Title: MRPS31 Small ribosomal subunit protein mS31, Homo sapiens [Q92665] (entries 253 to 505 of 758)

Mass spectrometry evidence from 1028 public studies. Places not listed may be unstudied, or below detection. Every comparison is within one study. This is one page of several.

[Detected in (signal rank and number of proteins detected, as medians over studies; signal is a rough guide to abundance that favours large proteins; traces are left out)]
- U2OS cells	rank 2000 of 5200 (18 studies, middle half 1600 to 2500)
- bone marrow mesenchymal stem cells	rank 2300 of 7100 (1 study)
- tumor	rank 2200 of 6200 (1 study)
- iPSC-derived endothelial cells	rank 2300 of 6700 (1 study)
- BxPC-3 cells	rank 1600 of 3400 (2 studies)
- peripheral blood AML blasts	rank 2100 of 5500 (1 study)
- iPSC-derived macrophages	rank 2000 of 5300 (3 studies, 1400 to 2700)
- NCI-H1975 cells	rank 2500 of 7900 (1 study)
- HT-29 cells	rank 2300 of 7100 (6 studies, 1500 to 2800)
- HepaRG cells	rank 1300 of 2300 (2 studies, 1100 to 1500)
- myospheres	rank 1400 of 2500 (1 study)
- synovial fibroblasts	rank 2200 of 6000 (1 study)
- NCI-H292 cells	rank 2100 of 6000 (1 study)
- CD4+ T cells	rank 2400 of 7700 (2 studies, 1100 to 3800)
- KG-1a cells	rank 2200 of 6000 (1 study)
- OCI-AML2 cells	rank 2000 of 5200 (2 studies, 1900 to 2100)
- transplanted colon organoids	rank 1900 of 4700 (1 study)
- RMG-1 cells	rank 1400 of 2500 (1 study)
- MV4-11 cells	rank 2200 of 6300 (6 studies, 1800 to 2600)
- AC16 cells	rank 2300 of 6500 (2 studies, 2100 to 2400)
- SK-N-SH cells (Homo sapiens with Severe acute respiratory syndrome coronavirus 2)	rank 1900 of 4600 (1 study)
- alveolar type 2 epithelial cells	rank 1400 of 2600 (1 study)
- tumor pericytes	rank 2100 of 5600 (1 study)
- NB4 cells	rank 2000 of 4900 (2 studies, 1800 to 2100)
- UMRC-2 cells	rank 1400 of 2400 (1 study)
- DKFZ-BT66 cells	rank 2100 of 5700 (1 study)
- right ventricle myocardium	rank 1500 of 2600 (1 study)
- SK-MEL-239 cells	rank 1900 of 4700 (1 study)
- MM.1S cells	rank 2100 of 5600 (8 studies, middle half 1700 to 2400)
- blastocyst	rank 2200 of 5800 (1 study)
- SW620 cells	rank 2300 of 6700 (4 studies, 1500 to 3600)
- AGS cells	rank 2100 of 5300 (3 studies, 1900 to 2900)
- SK-N-BE(2) cells (Homo sapiens with Human alphaherpesvirus 3)	rank 2100 of 5600 (1 study)
- craniopharyngioma	rank 1700 of 3600 (1 study)
- HFFF-TERT fibroblasts (Homo sapiens with Human betaherpesvirus 5)	rank 2400 of 7000 (2 studies, 2200 to 2600)
- U-87 MG cells	rank 2600 of 7900 (2 studies, 2500 to 2600)
- LUHMES cells	rank 2000 of 4700 (2 studies, 1600 to 2400)
- pancreatic cancer cells	rank 2300 of 6300 (3 studies, 1100 to 4200)
- T24 cells	rank 2500 of 7700 (2 studies, 2200 to 2900)
- HCC1937 cells	rank 1800 of 4100 (1 study)
- kidney cortex	rank 2000 of 4600 (2 studies, 1600 to 2300)
- QBI-293 cells	rank 2400 of 7000 (1 study)
- skin organoid epidermis	rank 2400 of 7100 (1 study)
- PL-21 cells	rank 2200 of 5700 (1 study)
- Panc-1 cells	rank 2400 of 6600 (5 studies, 1100 to 2900)
- OECM-1 cells	rank 2400 of 6700 (1 study)
- Huh7 xenograft tumor (Homo sapiens with Mus musculus)	rank 1900 of 4400 (1 study)
- A375 cells	rank 2300 of 6000 (13 studies, middle half 1900 to 2600)
- osteosarcoma cells	rank 2500 of 7100 (1 study)
- NUGC-4 cells	rank 1400 of 2300 (1 study)
- cortical organoids	rank 2100 of 4900 (3 studies, 2100 to 2900)
- iPSC-derived neurons	rank 2400 of 6900 (5 studies, 2000 to 3200)
- MCF-7 cells	rank 2100 of 5000 (27 studies, middle half 1700 to 2300)
- HBEC3-KT cells	rank 2000 of 4600 (1 study)
- PSN1 cells	rank 2800 of 8900 (1 study)
- A1847 cells	rank 2000 of 4400 (1 study)
- iPSC-derived myoblasts	rank 2300 of 5700 (1 study)
- CD8+ CAR-T cells	rank 2400 of 6400 (1 study)
- VCaP cells	rank 2400 of 6300 (2 studies, 2200 to 2500)
- THP-1 cells	rank 2200 of 5100 (15 studies, middle half 1700 to 2400)
- SK-HEP-1 cells	rank 1800 of 3600 (1 study)
- SK-N-SH cells	rank 1700 of 3300 (1 study)
- CD4+CCR6+ T cells	rank 2100 of 5000 (1 study)
- Huh1 cells	rank 2300 of 5900 (2 studies, 2200 to 2400)
- MDA-MB-231 cells	rank 2100 of 5100 (27 studies, middle half 1700 to 2400)
- Expi293F cells	rank 1800 of 3400 (1 study)
- N/TERT keratinocytes	rank 2100 of 4700 (1 study)
- hTERT RPE-1 cells	rank 2500 of 7100 (3 studies, 1600 to 3700)
- 1321N1 cells	rank 3100 of 11000 (1 study)
- A549-ACE2 cells (Homo sapiens with Severe acute respiratory syndrome-related coronavirus)	rank 2300 of 5700 (1 study)
- SK-N-SH cells (Homo sapiens with West Nile virus)	rank 1700 of 3200 (1 study)
- endothelial colony forming cells	rank 2800 of 8300 (1 study)
- RKO cells	rank 2300 of 5600 (8 studies, middle half 1800 to 2400)
- Caco-2 cells (Homo sapiens with Severe acute respiratory syndrome coronavirus 2)	rank 2200 of 5100 (4 studies, 1400 to 2400)
- OPM-2 cells	rank 2700 of 8100 (1 study)
- fibroblasts (Homo sapiens with Murine respirovirus)	rank 2600 of 7300 (1 study)
- astrocytes (Homo sapiens with Human immunodeficiency virus 1 with Severe acute respiratory syndrome coronavirus 2)	rank 2300 of 5600 (1 study)
- skin tumor	rank 2500 of 6500 (1 study)
- C-28/I2 cells	rank 1900 of 3800 (1 study)
- SK-N-BE(2)-C cells	rank 2100 of 4700 (1 study)
- CD4+ CAR-T cells	rank 2200 of 5100 (1 study)
- umbilical vein endothelial cells	rank 2300 of 5600 (4 studies, 1700 to 3200)
- CHLA-266 cells	rank 1600 of 2700 (1 study)
- H441 cells	rank 2700 of 7700 (2 studies, 2600 to 2800)
- A2780 cells	rank 2600 of 7300 (3 studies, 570 to 2800)
- SK-N-SH cells (Homo sapiens with Japanese encephalitis virus)	rank 1700 of 3200 (1 study)
- astrocytes (Homo sapiens with Severe acute respiratory syndrome coronavirus 2)	rank 2300 of 5600 (1 study)
- kidney organoids	rank 2000 of 4200 (1 study)
- cultured breast cell line	rank 2600 of 6900 (1 study)
- peripheral blood leukemia cells	rank 2300 of 5600 (3 studies, 2200 to 2600)
- HSC-6 cells	rank 1800 of 3200 (1 study)
- H1944 cells	rank 1600 of 2700 (1 study)
- liver spheroids	rank 2400 of 5900 (1 study)
- kidney	rank 1900 of 3900 (5 studies, 1200 to 4100)
- MCF7-TR cells	rank 1700 of 3100 (1 study)
- Ishikawa cells	rank 2300 of 5400 (2 studies, 2200 to 2400)
- HEK293A cells	rank 2100 of 4400 (1 study)
- HFFF2 cells (Homo sapiens with Human betaherpesvirus 5)	rank 2600 of 6800 (1 study)
- Hs 766T cells	rank 1600 of 2700 (1 study)
- cholangiocytes	rank 2700 of 7500 (1 study)
- diffuse intrinsic pontine glioma cells	rank 1600 of 2600 (1 study)
- EGI-1 cells	rank 2400 of 5800 (1 study)
- dermal microvascular endothelial cells	rank 2600 of 6700 (2 studies, 2300 to 2800)
- SKM-1 cells	rank 2400 of 6000 (1 study)
- colorectal adenoma	rank 2300 of 5200 (2 studies, 1700 to 2800)
- OMM2.5 cells	rank 1800 of 3400 (1 study)
- MIA PaCa-2 cells	rank 2400 of 6100 (8 studies, middle half 1900 to 2700)
- AML blasts	rank 2400 of 5800 (2 studies, 2000 to 2800)
- A375R cells	rank 2400 of 5600 (1 study)
- LM2 cells	rank 2700 of 7400 (1 study)
- iPSC-derived podocytes	rank 1800 of 3400 (1 study)
- RPE1 cells	rank 2200 of 5100 (2 studies, 1800 to 2600)
- RPTEC/TERT1 cells	rank 2000 of 4000 (1 study)
- THP-1 macrophages (Homo sapiens with Vaccinia virus)	rank 2700 of 7200 (1 study)
- iPSC-derived cardiomyocyte differentiation culture	rank 2100 of 4400 (1 study)
- SGBS preadipocytes	rank 1600 of 2600 (1 study)
- hematopoietic stem cells	rank 1900 of 3500 (1 study)
- Tig120 fibroblasts	rank 1900 of 3500 (1 study)
- CD34+ bone marrow cells	rank 2000 of 4100 (1 study)
- HPAC cells	rank 2500 of 6100 (1 study)
- HEL92.1.7 cells	rank 2400 of 5800 (1 study)
- pancreatic duct-like organoids	rank 2300 of 5200 (2 studies, 1900 to 2600)
- Patu-T cells	rank 1700 of 2800 (1 study)
- RS4;11 cells	rank 2400 of 5800 (1 study)
- SET-2 cells	rank 2500 of 5900 (1 study)
- HCT-15 cells	rank 2400 of 5900 (2 studies, 1400 to 3500)
- telencephalic organoids	rank 2500 of 5900 (1 study)
- HFF-1 cells	rank 2700 of 7200 (2 studies, 2500 to 2900)
- keratinocytes	rank 2100 of 4200 (5 studies, 1700 to 2500)
- ovarian clear cell carcinoma cells	rank 2500 of 6100 (1 study)
- pancreas	rank 2500 of 6200 (3 studies, 2200 to 3000)
- OVCAR-8 cells	rank 2600 of 6300 (2 studies, 2400 to 2700)
- U937 cells	rank 2400 of 5400 (6 studies, 1400 to 3000)
- EOL-1 cells	rank 2500 of 5900 (1 study)
- LX-2 cells	rank 2800 of 7300 (2 studies, 2300 to 3200)
- osteoblasts	rank 2700 of 7100 (1 study)
- WM239A cells	rank 2700 of 7200 (1 study)
- astrocytes	rank 2400 of 5600 (1 study)
- myocardium	rank 1700 of 2800 (1 study)
- patient-derived glioblastoma cells	rank 2100 of 4100 (1 study)
- bronchial epithelial cells	rank 2200 of 4600 (2 studies, 1600 to 2800)
- HFFF2 cells	rank 2700 of 6700 (1 study)
- myotubes	rank 1600 of 2500 (1 study)
- T cells	rank 2300 of 4800 (4 studies, 2100 to 3000)
- PeTa cells	rank 2000 of 3700 (1 study)
- HEL cells	rank 2400 of 5500 (1 study)
- mammary epithelial and breast cancer cell lines	rank 2100 of 4300 (1 study)
- KM12 cells	rank 2400 of 5500 (2 studies, 2300 to 2600)
- mesenchymal stem cells	rank 2600 of 6300 (3 studies, 1600 to 2800)
- Kasumi-1 cells	rank 2400 of 5200 (2 studies, 2100 to 2600)
- trophectoderm stem cells	rank 1800 of 3000 (1 study)
- HUVEC-CS cells	rank 2500 of 5900 (1 study)
- B cells	rank 2300 of 4900 (2 studies, 1400 to 3200)
- SK-MEL-28 cells	rank 2800 of 7000 (2 studies, 2000 to 3500)
- cervical squamous cell carcinoma cells	rank 2600 of 6300 (1 study)
- skeletal muscle myotubes	rank 1900 of 3300 (1 study)
- SNU-387 cells	rank 2600 of 6300 (2 studies, 2500 to 2800)
- GAMG cells	rank 2800 of 7000 (2 studies, 2300 to 3200)
- LS174T cells	rank 2300 of 4700 (2 studies, 2200 to 2300)
- pluripotent stem cells	rank 2500 of 5600 (1 study)
- SK-OV-3 cells	rank 2100 of 3900 (3 studies, 2000 to 2800)
- skeletal muscle	rank 2200 of 4400 (4 studies, 1100 to 3000)
- MelJuSo cells	rank 2400 of 5000 (2 studies, 2000 to 2800)
- OE33 cells	rank 2300 of 4600 (2 studies, 1500 to 3000)
- dermal lymphatic endothelial cells	rank 2300 of 4600 (1 study)
- occipital artery	rank 2200 of 4200 (1 study)
- 451Lu cells	rank 2100 of 4000 (1 study)
- SQ20B cells	rank 1900 of 3200 (1 study)
- exocrine pancreas	rank 2800 of 6700 (1 study)
- BT40 cells	rank 2300 of 4600 (1 study)
- cardiac microtissue	rank 1900 of 3300 (1 study)
- SCC-25 cells	rank 1900 of 3300 (1 study)
- foreskin fibroblasts	rank 2900 of 7200 (1 study)
- Capan-2 cells	rank 2400 of 4900 (1 study)
- lung adenocarcinoma cells	rank 2900 of 7100 (2 studies, 920 to 4800)
- colon	rank 2300 of 4600 (4 studies, 1600 to 3000)
- ileum	rank 2000 of 3500 (1 study)
- HK-2 cells	rank 2300 of 4600 (2 studies, 2300 to 2400)
- microglia	rank 2900 of 7200 (1 study)
- imBMEP-A cells	rank 2000 of 3500 (1 study)
- intracellular in epithelial cells (Pseudomonas aeruginosa with Homo sapiens)	rank 2200 of 4200 (1 study)
- bone marrow mesenchymal stromal cells	rank 2400 of 4800 (2 studies, 2200 to 2600)
- SCC61 cells	rank 2000 of 3300 (1 study)
- DLD-1 cells	rank 2200 of 4200 (8 studies, middle half 2000 to 2400)
- NCI-H1568 cells	rank 2900 of 7200 (1 study)
- perirhinal cortex	rank 2400 of 4900 (1 study)
- ARPE-19 cells	rank 2800 of 6600 (2 studies, 2700 to 2900)
- mature monocyte-derived dendritic cells (Homo sapiens with human herpesvirus 2)	rank 2100 of 3800 (1 study)
- aortic endothelial cells	rank 2700 of 6100 (2 studies, 1900 to 3500)
- frontal cortex	rank 2500 of 5100 (2 studies, 2000 to 2900)
- aortic smooth muscle cells	rank 2500 of 5300 (1 study)
- A-498 cells	rank 3000 of 7400 (1 study)
- pancreatic islets	rank 2700 of 5800 (2 studies, 2600 to 2700)
- brainstem organoids	rank 1900 of 3000 (1 study)
- thymus	rank 1900 of 3100 (1 study)
- HFF-1 cells (Homo sapiens with Human betaherpesvirus 5)	rank 2500 of 5100 (1 study)
- K029A cells	rank 2900 of 6600 (1 study)
- MDA-MB-415 cells	rank 2200 of 4000 (1 study)
- Panc 10.05 cells	rank 2600 of 5500 (1 study)
- dermal fibroblasts	rank 2700 of 5900 (5 studies, 1900 to 4800)
- meibomian gland carcinoma cells	rank 2200 of 3800 (1 study)
- ChiPS4 cells	rank 2200 of 3900 (1 study)
- soleus muscle	rank 2400 of 4700 (2 studies, 1400 to 3400)
- NCI-H2030 cells	rank 2600 of 5600 (2 studies, 2200 to 3100)
- LGG275 astrocytoma cells	rank 2600 of 5300 (1 study)
- COR-L24 cells	rank 3300 of 8500 (1 study)
- internal thoracic artery endothelial cells	rank 1900 of 3000 (1 study)
- jejunal enterocytes	rank 2800 of 6200 (1 study)
- colon mucosa	rank 2200 of 3700 (2 studies, 1800 to 2500)
- WaGa cells (Homo sapiens with Merkel cell polyomavirus)	rank 2300 of 4200 (1 study)
- A549 cells (Homo sapiens with Influenza B virus)	rank 2600 of 5300 (1 study)
- liver metastasis	rank 3000 of 7000 (1 study)
- KM12L4a cells	rank 2700 of 5600 (1 study)
- HPNE cells	rank 2500 of 4900 (1 study)
- neurons	rank 2700 of 5800 (1 study)
- LPS141 cells	rank 2900 of 6600 (1 study)
- intestinal organoid monolayers (Homo sapiens with microbial community)	rank 2900 of 6300 (1 study)
- midbrain organoids	rank 2800 of 6300 (1 study)
- MEL202 R625G-DEG cells	rank 3200 of 7900 (1 study)
- OCI-AML3 cells	rank 2600 of 5200 (2 studies, 2300 to 3000)
- AsPC-1 cells	rank 2600 of 5300 (2 studies, 2300 to 3000)
- DKFZ-BT40 cells	rank 2700 of 5600 (1 study)
- U251 cells	rank 3000 of 6600 (2 studies, 2800 to 3200)
- nasal epithelium ALI culture	rank 2400 of 4300 (1 study)
- exocrine pancreas parenchyma	rank 2800 of 5900 (1 study)
- SCC13 cells	rank 2400 of 4400 (1 study)
- nasal epithelium ALI culture (Homo sapiens with Severe acute respiratory syndrome coronavirus 2)	rank 2400 of 4300 (1 study)
- HPAF-II cells	rank 2600 of 4900 (1 study)
- tonsil	rank 2600 of 5000 (1 study)
- UT-7 cells	rank 2800 of 5900 (1 study)
- brown adipocytes	rank 2000 of 3100 (1 study)
- KGN cells	rank 2500 of 4600 (2 studies, 2100 to 2800)
- PNT1A cells	rank 2700 of 5300 (1 study)
- H1975 cells	rank 2000 of 3000 (1 study)
- MD55A3 cells	rank 3200 of 7700 (1 study)
- U1 cells (Homo sapiens with Human immunodeficiency virus 1)	rank 3000 of 6400 (1 study)
- CHME3 cells	rank 2300 of 3800 (1 study)
- HGEK-16 gingival keratinocytes (Homo sapiens with Aggregatibacter aphrophilus with Aggregatibacter actinomycetemcomitans)	rank 2100 of 3300 (1 study)
- 143B cells	rank 2500 of 4500 (1 study)
- KM12C cells	rank 3000 of 6800 (1 study)
- olfactory neuroepithelial cells	rank 2000 of 2900 (1 study)
- brain microvascular endothelial cells	rank 2700 of 5100 (4 studies, 2200 to 2700)
- AC16 cells (Homo sapiens with Severe acute respiratory syndrome coronavirus 2)	rank 2500 of 4400 (1 study)
- SeAx cells	rank 2200 of 3500 (1 study)
- colorectal tumor	rank 2900 of 6100 (3 studies, 2400 to 3500)
- pluripotent stem cell-derived neurons	rank 2400 of 4100 (1 study)
- cardiac organoids	rank 2700 of 5200 (2 studies, 2000 to 3400)
- double-positive cells	rank 2900 of 5800 (1 study)
- ovarian tumor	rank 3200 of 7300 (3 studies, 3200 to 3400)
- hepatocyte spheroids	rank 2100 of 3200 (1 study)
- THP-1 macrophages	rank 2700 of 5200 (6 studies, 2000 to 3000)
- pelvis	rank 2800 of 5400 (1 study)
- HK-2 cells (Homo sapiens with Severe acute respiratory syndrome coronavirus 2)	rank 2500 of 4300 (1 study)